**ATP-dependent RNA helicase (PF3D7_1307300) in Plasmodium falciparum**

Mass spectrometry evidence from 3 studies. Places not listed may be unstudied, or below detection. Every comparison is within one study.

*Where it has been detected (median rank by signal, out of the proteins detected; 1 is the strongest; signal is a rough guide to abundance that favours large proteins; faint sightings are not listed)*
* gametocytes  rank 1600 of 4300 (1 study)
* asexual blood stage (Plasmodium falciparum with Homo sapiens)  rank 2500 of 5900 (1 study)
* cultured cells  rank 2100 of 3500 (1 study)